**Proteins labelled near XIST RNA by FISH+ proximity labelling in fixed human cultured cells**

FISH+ hybridizes probes to a target RNA in fixed, permeabilized cells and uses a probe-linked peroxidase to biotinylate nearby proteins, which are then pulled down with streptavidin and identified by mass spectrometry. The target here is XIST, a long noncoding RNA that coats one X chromosome in female cells and drives its silencing. Labelled proteins are compared with control pull-downs.

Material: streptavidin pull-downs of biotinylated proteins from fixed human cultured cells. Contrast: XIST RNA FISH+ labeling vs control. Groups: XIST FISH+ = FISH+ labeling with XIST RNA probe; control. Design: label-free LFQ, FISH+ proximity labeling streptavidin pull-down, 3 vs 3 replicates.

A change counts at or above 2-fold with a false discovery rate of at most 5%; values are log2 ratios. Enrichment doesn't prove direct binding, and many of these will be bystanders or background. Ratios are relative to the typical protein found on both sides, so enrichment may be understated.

Of 2641 proteins compared, 190 were enriched.

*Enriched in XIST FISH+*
SPEN Msx2-interacting protein | +4.8, q=1e-07
TCF20 Transcription factor 20 | +4.8, q=4e-05
ZC3H13 Zinc finger CCCH domain-containing protein 13 | +4.2, q=3e-06
CIZ1 Cip1-interacting zinc finger protein | +4.1, q=0.0002
WAC WW domain-containing adapter protein with coiled-coil | +3.7, q=3e-06
ERH Enhancer of rudimentary homolog | +3.6, q=2e-06
RBM6 RNA-binding protein 6 | +3.2, q=0.0009
RBM15B Putative RNA-binding protein 15B | +3.2, q=1e-05
SFSWAP Splicing factor, suppressor of white-apricot homolog | +2.9, q=5e-05
RAI1 Retinoic acid-induced protein 1 | +2.8, q=0.0002
HNRNPDL Heterogeneous nuclear ribonucleoprotein D-like | +2.6, q=1e-06
ZNF318 Zinc finger protein 318 | +2.5, q=7e-05
HNRNPAB Heterogeneous nuclear ribonucleoprotein A/B | +2.4, q=3e-06
SETD2 Histone-lysine N-methyltransferase SETD2 | +2.4, q=0.003
ZC3H18 Zinc finger CCCH domain-containing protein 18 | +2.4, q=0.0003
YLPM1 YLP motif-containing protein 1 | +2.3, q=3e-06
ZC3H4 Zinc finger CCCH domain-containing protein 4 | +2.3, q=2e-06
EWSR1 RNA-binding protein EWS | +2.3, q=8e-06
CPSF6 Cleavage and polyadenylation specificity factor subunit 6 | +2.3, q=2e-06
PPP1R10 Serine/threonine-protein phosphatase 1 regulatory subunit 10 | +2.3, q=0.0001
TAF15 TATA-binding protein-associated factor 2N | +2.3, q=2e-05
FUS RNA-binding protein FUS | +2.3, q=3e-05
ELOA Elongin-A | +2.2, q=0.0001
RBM27 RNA-binding protein 27 | +2.2, q=0.0001
SRSF1 Serine/arginine-rich splicing factor 1 | +2.2, q=2e-05
KHDRBS1 KH domain-containing, RNA-binding, signal transduction-associated protein 1 | +2.2, q=2e-06
ALKBH5 RNA demethylase ALKBH5 | +2.2, q=2e-05
RBM10 RNA-binding protein 10 | +2.2, q=2e-06
PCF11 Pre-mRNA cleavage complex 2 protein Pcf11 | +2.2, q=0.0009
BCLAF1 Bcl-2-associated transcription factor 1 | +2.2, q=2e-06
WBP11 WW domain-binding protein 11 | +2.1, q=3e-05
FIP1L1 Pre-mRNA 3'-end-processing factor FIP1 | +2.1, q=0.0001
CDK8 Cyclin-dependent kinase 8 | +2.1, q=8e-06
SRSF10 Serine/arginine-rich splicing factor 10 | +2.1, q=2e-05
GPATCH8 G patch domain-containing protein 8 | +2.1, q=2e-05
HNRNPH3 Heterogeneous nuclear ribonucleoprotein H3 | +2.1, q=8e-06
CDK12 Cyclin-dependent kinase 12 | +2.0, q=3e-06
RBMX RNA-binding motif protein, X chromosome | +2.0, q=1e-05
MED1 Mediator of RNA polymerase II transcription subunit 1 | +2.0, q=2e-05
HNRNPA3 Heterogeneous nuclear ribonucleoprotein A3 | +1.9, q=3e-06
HNRNPD Heterogeneous nuclear ribonucleoprotein D0 | +1.9, q=3e-06
PSME3 Proteasome activator complex subunit 3 | +1.9, q=3e-06
RBM15 RNA-binding protein 15 | +1.9, q=4e-06
HNRNPR Heterogeneous nuclear ribonucleoprotein R | +1.9, q=5e-06
RBM26 RNA-binding protein 26 | +1.9, q=3e-06
RBM3 RNA-binding protein 3 | +1.9, q=1e-05
ZNF768 Zinc finger protein 768 | +1.9, q=0.001
THRAP3 Thyroid hormone receptor-associated protein 3 | +1.9, q=3e-06
ALYREF THO complex subunit 4 | +1.8, q=2e-05
EYA3 Protein phosphatase EYA3 | +1.8, q=0.0004
SRSF9 Serine/arginine-rich splicing factor 9 | +1.8, q=6e-05
ZNF207 BUB3-interacting and GLEBS motif-containing protein ZNF207 | +1.8, q=0.0004
PSPC1 Paraspeckle component 1 | +1.8, q=3e-06
HNRNPA0 Heterogeneous nuclear ribonucleoprotein A0 | +1.8, q=3e-06
PDCD5 Programmed cell death protein 5 | +1.8, q=0.0002
SLTM SAFB-like transcription modulator | +1.7, q=2e-05
HNRNPH2 Heterogeneous nuclear ribonucleoprotein H2 | +1.7, q=7e-05
SCAF11 Protein SCAF11 | +1.7, q=3e-05
HNRNPUL1 Heterogeneous nuclear ribonucleoprotein U-like protein 1 | +1.7, q=6e-06
TRA2A Transformer-2 protein homolog alpha | +1.7, q=2e-05
ANP32E Acidic leucine-rich nuclear phosphoprotein 32 family member E | +1.7, q=0.002
HNRNPA2B1 Heterogeneous nuclear ribonucleoproteins A2/B1 | +1.7, q=1e-05
ZFR Zinc finger RNA-binding protein | +1.7, q=2e-06
FUBP1 Far upstream element-binding protein 1 | +1.7, q=2e-05
BOD1L1 Biorientation of chromosomes in cell division protein 1-like 1 | +1.7, q=3e-05
BRD4 Bromodomain-containing protein 4 | +1.7, q=0.0001
QSER1 Glutamine and serine-rich protein 1 | +1.6, q=0.001
HNRNPL Heterogeneous nuclear ribonucleoprotein L | +1.6, q=9e-06
HNRNPH1 Heterogeneous nuclear ribonucleoprotein H | +1.6, q=8e-06
SART1 U4/U6.U5 tri-snRNP-associated protein 1 | +1.6, q=8e-06
YY1 Transcriptional repressor protein YY1 | +1.6, q=0.0004
HNRNPK Heterogeneous nuclear ribonucleoprotein K | +1.6, q=6e-06
TPX2 Targeting protein for Xklp2 | +1.6, q=3e-05
KHSRP Far upstream element-binding protein 2 | +1.5, q=2e-05
HNRNPA1 Heterogeneous nuclear ribonucleoprotein A1 | +1.5, q=8e-06
SMNDC1 Survival of motor neuron-related-splicing factor 30 | +1.5, q=0.002
VIRMA Protein virilizer homolog | +1.5, q=0.0003
NCOR1 Nuclear receptor corepressor 1 | +1.5, q=0.0002
NELFE Negative elongation factor E | +1.5, q=3e-05
IK Protein Red | +1.5, q=3e-05
SF3B2 Splicing factor 3B subunit 2 | +1.5, q=1e-05
PHF10 PHD finger protein 10 | +1.5, q=5e-05
SAFB2 Scaffold attachment factor B2 | +1.5, q=0.0001
CDK11A/CDK11B Cyclin-dependent kinase 11A | +1.5, q=1e-05
SRRT Serrate RNA effector molecule homolog | +1.5, q=3e-05
RBM17 Splicing factor 45 | +1.5, q=3e-05
ARID1A AT-rich interactive domain-containing protein 1A | +1.4, q=0.0001
NELFA Negative elongation factor A | +1.4, q=0.0001
PABPN1 Polyadenylate-binding protein 2 | +1.4, q=0.003
SNW1 SNW domain-containing protein 1 | +1.4, q=2e-05
CHTOP Chromatin target of PRMT1 protein | +1.4, q=7e-05
BCAS2 Pre-mRNA-splicing factor SPF27 | +1.4, q=6e-05
SFPQ Splicing factor, proline- and glutamine-rich | +1.4, q=3e-05
SRSF7 Serine/arginine-rich splicing factor 7 | +1.4, q=0.0004
HNRNPF Heterogeneous nuclear ribonucleoprotein F | +1.3, q=0.0001
OTUD5 OTU domain-containing protein 5 | +1.3, q=0.002
SRRM1 Serine/arginine repetitive matrix protein 1 | +1.3, q=9e-05
SNRPA U1 small nuclear ribonucleoprotein A | +1.3, q=7e-05
CWC22 Pre-mRNA-splicing factor CWC22 homolog | +1.3, q=8e-06
SAFB Scaffold attachment factor B1 | +1.3, q=2e-05
RBM5 RNA-binding protein 5 | +1.3, q=0.0006
SPTY2D1 Protein SPT2 homolog | +1.3, q=0.0002
BCOR BCL-6 corepressor | +1.3, q=7e-05
RBM4B RNA-binding protein 4B | +1.3, q=0.0003
FNBP4 Formin-binding protein 4 | +1.3, q=0.003
FAM98B Protein FAM98B | +1.3, q=9e-05
ACIN1 Apoptotic chromatin condensation inducer in the nucleus | +1.2, q=2e-05
RBM33 RNA-binding protein 33 | +1.2, q=8e-05
DROSHA Ribonuclease 3 | +1.2, q=0.0002
ILF3 Interleukin enhancer-binding factor 3 | +1.2, q=2e-05
PPIL4 Peptidyl-prolyl cis-trans isomerase-like 4 | +1.2, q=0.0007
DAZAP1 DAZ-associated protein 1 | +1.2, q=3e-05
ZC3H14 Zinc finger CCCH domain-containing protein 14 | +1.2, q=6e-05
AKAP8L A-kinase anchor protein 8-like | +1.2, q=6e-05
AKAP8 A-kinase anchor protein 8 | +1.2, q=9e-05
ZNF503 Zinc finger protein 503 | +1.2, q=4e-05
SYNCRIP Heterogeneous nuclear ribonucleoprotein Q | +1.2, q=6e-05
SCML2 Sex comb on midleg-like protein 2 | +1.2, q=6e-05
CDC5L Cell division cycle 5-like protein | +1.2, q=4e-05
EHMT2 Histone-lysine N-methyltransferase EHMT2 | +1.2, q=0.001
DDX42 ATP-dependent RNA helicase DDX42 | +1.2, q=3e-05
ANP32A Acidic leucine-rich nuclear phosphoprotein 32 family member A | +1.2, q=0.0003
SLC4A1AP Kanadaptin | +1.2, q=4e-05
NCOA5 Nuclear receptor coactivator 5 | +1.2, q=3e-05
TSSC4 U5 small nuclear ribonucleoprotein TSSC4 | +1.2, q=0.02
SRSF11 Serine/arginine-rich splicing factor 11 | +1.2, q=0.001
CHCHD2/CHCHD2P9 Coiled-coil-helix-coiled-coil-helix domain-containing protein 2 | +1.2, q=0.002
SMARCC1 SWI/SNF complex subunit SMARCC1 | +1.2, q=0.0002
RSF1 Remodeling and spacing factor 1 | +1.2, q=0.01
H2AC20/H2AC18 Histone H2A type 2-C | +1.2, q=0.002
SF1 Splicing factor 1 | +1.2, q=0.0002
PRPF40A Pre-mRNA-processing factor 40 homolog A | +1.2, q=3e-05
BRD2 Bromodomain-containing protein 2 | +1.2, q=9e-05
CACTIN Splicing factor Cactin | +1.2, q=0.001
QKI KH domain-containing RNA-binding protein QKI | +1.2, q=0.02
ZRANB2 Zinc finger Ran-binding domain-containing protein 2 | +1.2, q=0.003
SLBP Histone RNA hairpin-binding protein | +1.1, q=0.002
DACH1 Dachshund homolog 1 | +1.1, q=0.003
RFC1 Replication factor C subunit 1 | +1.1, q=2e-05
FAM50A/FAM50B Protein FAM50A | +1.1, q=5e-05
HDGF Hepatoma-derived growth factor | +1.1, q=9e-05
CCAR1 Cell division cycle and apoptosis regulator protein 1 | +1.1, q=0.0002
CCNK Cyclin-K | +1.1, q=9e-05
INCENP Inner centromere protein | +1.1, q=0.0003
CNN3 Calponin-3 | +1.1, q=0.0005
POLR2C DNA-directed RNA polymerase II subunit RPB3 | +1.1, q=0.05
NIPBL Nipped-B-like protein | +1.1, q=0.0002
MFAP1 Microfibrillar-associated protein 1 | +1.1, q=0.0004
CIRBP Cold-inducible RNA-binding protein | +1.1, q=0.004
RBM4 RNA-binding protein 4 | +1.1, q=9e-05
LUC7L2 Putative RNA-binding protein Luc7-like 2 | +1.1, q=0.0001
PDCD4 Programmed cell death protein 4 | +1.1, q=0.001
CDKN2AIP CDKN2A-interacting protein | +1.1, q=0.02
PBRM1 Protein polybromo-1 | +1.0, q=0.002
DDX17 Probable ATP-dependent RNA helicase DDX17 | +1.0, q=0.0001
WDR33 pre-mRNA 3' end processing protein WDR33 | +1.0, q=6e-05
DIDO1 Death-inducer obliterator 1 | +1.0, q=0.0002
GTF2F1 General transcription factor IIF subunit 1 | +1.0, q=0.0001
CXXC1 CXXC-type zinc finger protein 1 | +1.0, q=0.0002
RNF40 E3 ubiquitin-protein ligase BRE1B | +1.0, q=7e-05
U2SURP U2 snRNP-associated SURP motif-containing protein | +1.0, q=4e-05
TAF5 Transcription initiation factor TFIID subunit 5 | +1.0, q=0.01
SF3A1 Splicing factor 3A subunit 1 | +1.0, q=0.0001
ANXA7 Annexin A7 | +1.0, q=0.0001

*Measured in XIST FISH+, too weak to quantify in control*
SRSF2 Serine/arginine-rich splicing factor 2 | 3/3 replicates
PRCC Proline-rich protein PRCC | 3/3 replicates
CBLL1 E3 ubiquitin-protein ligase Hakai | 3/3 replicates
SF3B4 Splicing factor 3B subunit 4 | 3/3 replicates
BAG4 BAG family molecular chaperone regulator 4 | 3/3 replicates
DNAJC8 DnaJ homolog subfamily C member 8 | 3/3 replicates
PQBP1 Polyglutamine-binding protein 1 | 3/3 replicates
CLASRP CLK4-associating serine/arginine rich protein | 3/3 replicates
PHPT1 14 kDa phosphohistidine phosphatase | 3/3 replicates
FOXC1 Forkhead box protein C1 | 3/3 replicates
CSTF2 Cleavage stimulation factor subunit 2 | 3/3 replicates
SF3B5 Splicing factor 3B subunit 5 | 3/3 replicates
POLR3G DNA-directed RNA polymerase III subunit RPC7 | 3/3 replicates
LUC7L Putative RNA-binding protein Luc7-like 1 | 3/3 replicates
CCDC86 Coiled-coil domain-containing protein 86 | 3/3 replicates
SP1 Transcription factor Sp1 | 3/3 replicates
NFATC2IP NFATC2-interacting protein | 3/3 replicates
NSRP1 Nuclear speckle splicing regulatory protein 1 | 3/3 replicates
PPIG Peptidyl-prolyl cis-trans isomerase G | 3/3 replicates
ZNF609 Zinc finger protein 609 | 3/3 replicates
NKTR NK-tumor recognition protein | 3/3 replicates
VPS72 Vacuolar protein sorting-associated protein 72 homolog | 3/3 replicates
CTDSPL2 CTD small phosphatase-like protein 2 | 3/3 replicates
NTPCR Cancer-related nucleoside-triphosphatase | 3/3 replicates
BRD7 Bromodomain-containing protein 7 | 3/3 replicates
METTL14 N(6)-adenosine-methyltransferase non-catalytic subunit METTL14 | 3/3 replicates

SPEN, the effector through which XIST silences genes, is the most enriched protein. It is joined by CIZ1, which anchors XIST to chromatin, and by RBM15B, ZC3H13, METTL14 and ALKBH5 of the m6A RNA modification machinery. The hnRNPs HNRNPDL and HNRNPAB, the FET proteins FUS, EWSR1 and TAF15, and splicing factors are also enriched, in keeping with a nuclear RNA-protein compartment.